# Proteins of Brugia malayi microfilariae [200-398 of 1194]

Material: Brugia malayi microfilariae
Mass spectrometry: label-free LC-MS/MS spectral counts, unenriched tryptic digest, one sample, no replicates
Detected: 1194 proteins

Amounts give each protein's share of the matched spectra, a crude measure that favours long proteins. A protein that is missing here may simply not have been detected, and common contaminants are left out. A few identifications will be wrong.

DnaJ homolog subfamily B member 13 (Bma-dnj-13) [A0A0J9XYB9]	1200 ppm
Bm12956 (Bm12956) [A0A0K0IWE1]	1200 ppm
BMA-NOAH-1, isoform a (bma-noah-1) [A0A0K0J6N4]	1200 ppm
Isocitrate dehydrogenase (bma-idha-1) [A0A0K0IYX3]	1200 ppm
Calponin-homology (CH) domain-containing protein (Bma-cpn-3) [A0A4E9FIT2]	1200 ppm
Barrier-to-autointegration factor 1 (Bma-baf-1) [A0A0K0J385]	1200 ppm
Saccharopine dehydrogenase NADP binding domain-containing protein (Bm17768) [A0A4E9FP28]	1200 ppm
Bm4305 (Bm4305) [A0A0H5S564]	1200 ppm
ribonuclease H (Bm4580) [A0A0H5RZT3]	1200 ppm
Succinate dehydrogenase [ubiquinone] flavoprotein subunit, mitochondrial (Bm1936) [A0A0H5S8R3]	1200 ppm
40S ribosomal protein S4 (bma-rps-4) [A0A1P6C990]	1200 ppm
Eukaryotic initiation factor 4A (bma-inf-1) [A0A0H5S3A6]	1200 ppm
Polyadenylate-binding protein (Bm7261) [A0A1P6CAQ7]	1200 ppm
BMA-UNC-112 (bma-unc-112) [A0A0K0J7L2]	1200 ppm
Bm7540 (Bm1_35060) [A0A0H5SLJ5]	1200 ppm
Translationally-controlled tumor protein homolog (bma-tct-1) [A0A0J9Y3B9]	1100 ppm
Guanine nucleotide-binding protein G(O), alpha subunit, putative (Bma-goa-1) [A0A4E9FNQ2]	1100 ppm
Bm4766 (bma-teg-4) [A0A0J9Y9F1]	1100 ppm
BMA-NPP-12 (bma-npp-12) [A0A0H5S8B8]	1100 ppm
BMA-MAG-1 (Bma-mag-1) [A0A0K0JID9]	1100 ppm
Bm6851, isoform c (bma-rbm-39) [A0A0K0JPW3]	1100 ppm
BMA-ACIN-1, isoform a (bma-acin-1) [A0A1I9G7E2]	1100 ppm
dihydrolipoyllysine-residue acetyltransferase (bma-dlat-1) [A0A0H5SLN9]	1100 ppm
Proline dehydrogenase (Bm1845) [A0A0H5SCE5]	1100 ppm
Bm7169, isoform g (Bm7169) [A0A4E9FUD2]	1100 ppm
Probable voltage-dependent anion-selective channel, putative (Bma-vdac-1) [A0A4E9ETX3]	1100 ppm
Enoyl-[acyl-carrier-protein] reductase, mitochondrial (bma-mecr-1) [A0A0I9R2T9]	1100 ppm
Prohibitin (bma-phb-1) [A0A0J9YC91]	1100 ppm
Malate dehydrogenase (bma-mdh-1) [A0A0H5S0U1]	1100 ppm
Bm4893 (Bm4893) [A0A1I9GCK7]	1100 ppm
Annexin (Bma-nex-2) [A0A4E9FUF6]	1100 ppm
Bm4435 (Bm4435) [A0A4E9EYK4]	1100 ppm
Uncharacterized protein (Bma-clik-1) [A0A7I4NMH9]	1100 ppm
Serrate RNA effector molecule homolog (Bm3078) [A0A4E9F7N9]	1100 ppm
Prohibitin (bma-phb-2) [A0A0K0IZY5]	1100 ppm
ShTK domain containing protein (Bma-asp-4) [A0A4E9FEQ9]	1100 ppm
Bm10378 (bma-exc-4) [A0A0J9XYJ1]	1100 ppm
Moesin/ezrin/radixin homolog 1 (Bma-frm-1) [A0A4E9FQZ8]	1100 ppm
Bm5980 (bma-ucr-2.3) [A0A0H5RZB9]	1100 ppm
Bm7212 (bma-cand-1) [A0A0K0JRD2]	1100 ppm
Api5-prov protein, putative (Bm10134) [A0A0H5S7N7]	1100 ppm
BMA-PAT-2 (bma-pat-2.1) [A0A0I9R2P5]	1100 ppm
PDZ domain-containing protein (Bma-let-413) [A0A4E9EXH1]	1100 ppm
Small nuclear ribonucleoprotein Sm D3 (bma-snr-1) [A0A1U7F1K3]	1100 ppm
Bm3738 (Bm1_42885) [A0A0H5S9V5]	1100 ppm
thioredoxin-dependent peroxiredoxin (bma-prdx-3.1) [A0A0H5S587]	1100 ppm
BMA-HSP-25, isoform c (Bma-hsp-25) [A0A4E9ERK7]	1100 ppm
60S acidic ribosomal protein P0 (bma-rla-0) [A0A0K0IYX6]	1100 ppm
Bm2363, isoform d (Bma-ajm-1) [A0A4E9EYC4]	1100 ppm
V-type proton ATPase subunit E (bma-vha-8) [A0A1U7F175]	1100 ppm
Bm2144 (Bm2144) [A0A1P6BIF5]	1000 ppm
aralkylamine N-acetyltransferase (Bm5112) [A0A5S6PP86]	1000 ppm
Putative H/ACA ribonucleoprotein complex subunit 4 (Bm8359) [A0A1P6CDC2]	1000 ppm
Calcium-transporting ATPase (Bma-mca-3) [A0A0J9XRD9]	1000 ppm
40S ribosomal protein S7 (bma-rps-7) [A0A0J9Y8F8]	1000 ppm
Proteasome subunit alpha type (bma-pas-3) [A0A0K0JRP3]	1000 ppm
Bm4358 (Bm4358) [A0A0H5S145]	1000 ppm
BMA-DNJ-12 (bma-dnj-12) [A0A0K0JCH0]	1000 ppm
BMA-SNAP-1, isoform f (Bma-snap-1) [A0A1P6BWA9]	1000 ppm
ATP-citrate synthase (Bm1778) [A0A0J9Y927]	1000 ppm
Bm9285 (Bm9285) [A0A1U7F3C2]	1000 ppm
BMA-PAT-4 (bma-pat-4) [A0A0H5S8R0]	1000 ppm
Bm7382, isoform b (Bm7382) [A0A1I9G0R5]	1000 ppm
Small ribosomal subunit protein RACK1 (bma-rack-1) [A0A0K0IYK9]	1000 ppm
rRNA 2'-O-methyltransferase fibrillarin (bma-fib-1) [A0A0K0IZC8]	1000 ppm
40S ribosomal protein S3 (bma-rps-3) [A0A0J9XU21]	1000 ppm
Bm6380 (Bma-mrg-1.2) [A0A0K0JMY2]	960 ppm
Reticulocalbin-3 (Bma-calu-1) [A0A4E9ETW3]	960 ppm
Bm4012, isoform c (Bma-hrp-1.2) [A0A0K0JCT4]	960 ppm
Coatomer subunit alpha (bma-copa-1) [A0A0H5S3R0]	960 ppm
Dolichyl-diphosphooligosaccharide--protein glycosyltransferase 48 kDa subunit (Bma-ostb-1) [A0A0J9Y925]	960 ppm
Small ribosomal subunit protein uS4 (bma-rps-9) [A0A0K0J025]	960 ppm
Proteasome subunit alpha type (bma-pas-4) [A0A0I9NAI0]	960 ppm
fumarate reductase (NADH) (Bm4209) [A0A4E9EZ85]	960 ppm
very-long-chain enoyl-CoA reductase (Bma-art-1) [A0A0K0J501]	960 ppm
Vesicle-fusing ATPase (Bma-nsf-1) [A0A0K0IYW6]	960 ppm
BMA-NOL-5, isoform b (bma-nol-58) [A0A0J9Y642]	960 ppm
GTP-binding nuclear protein Ran (Bm1_44725) [P38542]	960 ppm
Bm9204 (Bm9204) [A0A0H5SHZ8]	960 ppm
Bm6893, isoform b (Bm6893) [A0A1P6CAI8]	960 ppm
AP complex subunit beta (bma-apb-1) [A0A0H5RZJ7]	960 ppm
KH domain containing protein (Bma-nova-1) [A0A4E9FP06]	960 ppm
BMA-HSR-9, isoform c (Bma-hsr-9) [A0A1P6C612]	960 ppm
BMA-LEV-11, isoform e (Bma-lev-11) [A0A0J9YBS9]	960 ppm
Pyruvate dehydrogenase E1 component subunit beta (A0A8L7TKC5)	910 ppm
Gamma-coat protein (bma-copg-1) [A0A0H5S9F9]	910 ppm
ATP synthase subunit b (Bma-asb-1) [A0A0H5S422]	910 ppm
Malic enzyme (Bma-men-1.1) [A0A4E9FFV8]	910 ppm
Inositol-1-monophosphatase (Bm3350) [A0A1I9G5X7]	910 ppm
Proteasome subunit alpha type (bma-pas-5) [A0A0K0IYH9]	910 ppm
Bm6238 (Bm6238) [A0A0K0JMB2]	910 ppm
Glutathione reductase (Bma-gsr-1) [A0A0K0J7H1]	910 ppm
Mitochondrial proton/calcium exchanger protein (bma-letm-1) [A0A0H5S117]	910 ppm
BMA-NPP-9, isoform f (Bma-npp-9) [A0A1I9G0Y7]	910 ppm
Coatomer subunit beta (Bma-copb-1) [A0A1P6BLV5]	910 ppm
BMA-LGC-34, isoform a (Bma-lgc-34) [A0A1P6C6I1]	910 ppm
Integrin beta (bma-pat-3) [A0A0K0JT35]	910 ppm
Rab GDP dissociation inhibitor (bma-gdi-1) [A0A0H5S9N2]	910 ppm
Large ribosomal subunit protein uL6 (Bma-rpl-9) [A0A1U7F457]	910 ppm
Carboxylic ester hydrolase (Bma-ace-3) [A0A0H5S7R0]	910 ppm
BMA-CYC-1 (bma-cyc-1) [A0A0K0IZY1]	910 ppm
40S ribosomal protein S5, putative (bma-rps-5) [A0A0K0J023]	860 ppm
V-type proton ATPase subunit (Bma-vha-16) [A0A1I9G668]	860 ppm
Phosphoglycerate mutase family protein (Bm6322) [A0A4E9FJB8]	860 ppm
BMA-ICD-2, isoform b (bma-icd-2) [A0A0J9XPL1]	860 ppm
Sulfide:quinone oxidoreductase, mitochondrial (Bm3157) [A0A4E9F9M1]	860 ppm
Actin-depolymerizing factor 1, putative (Bm636) [A0A0K0JMU6]	860 ppm
arginine kinase (Bm4803) [A0A0H5S1A6]	860 ppm
Cystatin cpi-2 (cpi-2) [A0A0K0IP23]	860 ppm
Bm2419 (Bm9475) [A0A4E9EZ45]	860 ppm
Isocitrate dehydrogenase (bma-idhb-1) [A0A0H5S228]	860 ppm
BMA-PAS-7 (Bma-pas-7) [A0A0I9N568]	860 ppm
Aminopeptidase ZK353.6 in chromosome III, putative (bma-lap-1) [A0A0J9XW25]	860 ppm
fumarate hydratase (Bma-fum-1) [A0A4E9FCM9]	860 ppm
Nucleoside diphosphate kinase (NDK) [P48817]	860 ppm
Serine/arginine-rich splicing factor 5 (Bm6124) [A0A4E9FP68]	860 ppm
BMA-ILE-1 (bma-ile-1) [A0A0I9N661]	860 ppm
Bm7758 (Bm7758) [A0A1I9GC31]	860 ppm
Probable ATP-dependent RNA helicase DDX23 (Bma-ddx-23) [A0A0J9Y3N8]	860 ppm
Major allergen (Bm7385) [A0A4E9FMS9]	860 ppm
Exportin-2 (bma-xpo-2) [A0A0J9XM89]	860 ppm
V-type proton ATPase subunit C (bma-vha-11) [A0A0K0IZV8]	860 ppm
Mitochondrial glycoprotein (Bma-cri-3) [A0A4E9F3S9]	860 ppm
Dynamin (bma-dyn-1.1) [A0A0J9Y987]	820 ppm
3-hydroxyacyl-CoA dehydrogenase type-2 (bma-ard-1.1) [A0A0K0J8Z5]	820 ppm
Isocitrate dehydrogenase (Bm7104) [A0A4E9EW33]	820 ppm
Linker histone H1 and H5 family protein (Bm2311) [A0A5K1US30]	820 ppm
eEF-1B gamma (bma-eef-1g) [A0A1P6BXP9]	820 ppm
Bm1689 (bma-casy-1) [A0A0H5S2W3]	820 ppm
RuvB-like helicase (Bma-ruvb-2) [A0A1I9G102]	820 ppm
Adenosine 5'-monophosphoramidase HINT3 (bma-hint-3) [A0A0I9N5X2]	820 ppm
Probable histone-binding protein lin-53 (bma-lin-53) [A0A0K0IYK4]	820 ppm
Glutathione peroxidase (Bm5237) [A0A4E9FJY0]	820 ppm
Eukaryotic translation initiation factor 2 subunit 1 (bma-eif-2alpha) [A0A0H5S325]	820 ppm
BMA-PAT-6 (bma-pat-6) [A0A1U7F474]	820 ppm
BMA-UNC-84 (Bma-unc-84) [A0A0K0JE69]	820 ppm
BMA-UNC-108 (Bma-unc-108) [A0A0J9Y4F1]	820 ppm
exodeoxyribonuclease III (bma-exo-3) [A0A0I9N3J3]	820 ppm
Bm2510 (trx-1) [Q8MTB7]	820 ppm
BMA-RPT-4 (bma-rpt-4) [A0A0K0JAR2]	820 ppm
Small nuclear ribonucleoprotein E (bma-snr-6) [A0A0K0IZG6]	820 ppm
BMA-SRP-2 (bma-srp-2) [O18656]	820 ppm
Prolyl endopeptidase (Bm9037) [A0A0J9XPQ6]	820 ppm
Bm6045, isoform b (Bm6591) [A0A1P6C8F6]	820 ppm
BMA-ERP-1, isoform g (Bma-erp-1) [A0A1I9G297]	820 ppm
Bm4536 (Bm4536) [A0A0H5S6P0]	820 ppm
Dihydrolipoyl dehydrogenase (bma-dld-1) [A0A0H5SDW3]	820 ppm
Polyprotein allergen nematode domain-containing protein (Bma-npa-1) [A0A4E9FPK7]	820 ppm
NADH-ubiquinone oxidoreductase 75 kDa subunit, mitochondrial (Bma-nuo-5) [A0A0K0JNQ8]	770 ppm
BMA-HMG-1.2 (bma-hmg-1.2) [A0A0J9Y0V3]	770 ppm
BMA-RAB-7, isoform c (Bma-rab-7) [A0A1P6BLP4]	770 ppm
Bm2287 (bma-tiar-2) [A0A0H5S701]	770 ppm
Actin, putative (bma-act-5) [A0A0K0JJB8]	770 ppm
Actin-interacting protein 1 (Bm13695) [A0A0K0IYL8]	770 ppm
Carbonic anhydrase (Bma-cah-3) [A0A0I9N4W9]	770 ppm
DNA ligase 3 (Bm4868) [A0A0H5S2N5]	770 ppm
Tubulin beta chain (Bma-tbb-6) [A0A0J9XTX5]	770 ppm
Large ribosomal subunit protein uL11 (bma-rpl-12) [A0A1I9G4B5]	770 ppm
cAMP-dependent protein kinase regulatory subunit (Bma-kin-2) [A0A0H5SCR0]	770 ppm
Ribosomal protein (bma-rpl-1) [A0A0J9Y0D6]	770 ppm
Bm13903 (Bm13903) [A0A0H5SA45]	770 ppm
Bm9393, isoform a (Bm9393) [A0A0J9XRG8]	770 ppm
Protein dpy-30 homolog (bma-dpy-30) [A0A0J9XYF2]	770 ppm
Nuclear migration protein nudC (Bm4279) [A0A1I9G7M2]	770 ppm
Bm9751 (Bm9751) [A0A1I9G6X3]	770 ppm
alpha-glucosidase (Bma-atgp-2) [A0A0H5SMG8]	770 ppm
60S ribosomal protein L7a (bma-rpl-7a.3) [A0A1P6CFB8]	770 ppm
Oligomycin sensitivity conferral protein (bma-atp-3) [A0A0J9XNU5]	770 ppm
Uncharacterized protein (Bma-gei-15) [A0A7I4KIW4]	770 ppm
Large ribosomal subunit protein eL31 (bma-rpl-31) [A0A1P6C8A8]	770 ppm
Bm4103 (Bm4103) [A0A1I9GCJ8]	770 ppm
BMA-ALX-1 (Bma-alx-1) [A0A0K0JIH7]	770 ppm
Large ribosomal subunit protein uL15 (Bm13898) [A0A0K0IZF4]	720 ppm
Carboxypeptidase Q (Bm9816) [A0A1U7F0Y6]	720 ppm
Glutathione S-transferase omega (Bm17385) [A0A0H5SC56]	720 ppm
EGF-like domain containing protein (Bm1972) [A0A4E9EYU9]	720 ppm
Bm6643 (Bm6643) [A0A0H5S5Z2]	720 ppm
Ubiquitin-ribosomal protein eS31 fusion protein (Bm4628) [A0A0H5S3S1]	720 ppm
Small nuclear ribonucleoprotein Sm D2 (bma-snr-4) [A0A0H5SL87]	720 ppm
BMA-WAH-1 (bma-wah-1) [A0A0K0JQ16]	720 ppm
FXNA-like protease (Bm1828) [A0A0H5SIY5]	720 ppm
BMA-RME-1, isoform b (Bma-rme-1) [A0A1I9G8A8]	720 ppm
Trifunctional enzyme subunit alpha, mitochondrial (Bm2467) [A0A0H5S3R4]	720 ppm
DNA sliding clamp PCNA (Bm13877) [A0A1P6C7S2]	720 ppm
Galectin (Bma-lec-3) [A0A4E9FEV9]	720 ppm
Phospholysine phosphohistidine inorganic pyrophosphate phosphatase (Bm12331) [A0A7I4K7B3]	720 ppm
Linker histone H1 and H5 family protein (Bm1_04110) [A8NJZ5]	720 ppm
Bm10834 (Bm10834) [A0A0K0IPP2]	720 ppm
RNA helicase (Bma-cgh-1) [A0A4E9FBG8]	720 ppm
V-type proton ATPase subunit H (bma-vha-15) [A0A0K0JKD9]	720 ppm
Beta'-coat protein (Bma-copb-2) [A0A0H5SR49]	720 ppm
Proteasome subunit alpha type (bma-pas-6) [A0A0K0J8C5]	720 ppm
60S ribosomal protein L3, putative (bma-rpl-3) [A0A158PYZ0]	720 ppm
BMA-NID-1, isoform d (bma-nid-1) [A0A0J9XW05]	720 ppm
TPR_REGION domain-containing protein (Bma-hip-1) [A0A4E9F4S3]	720 ppm
BMA-ATAD-3, isoform a (Bma-atad-3) [A0A1P6C0U4]	720 ppm
Small ribosomal subunit protein uS5 (bma-rps-2) [A0A0J9Y3C2]	720 ppm
Casein kinase II subunit alpha (bma-kin-3) [A0A0K0J2Q0]	720 ppm
F-actin-capping protein subunit beta (bma-cap-2) [A0A0H5S6L4]	720 ppm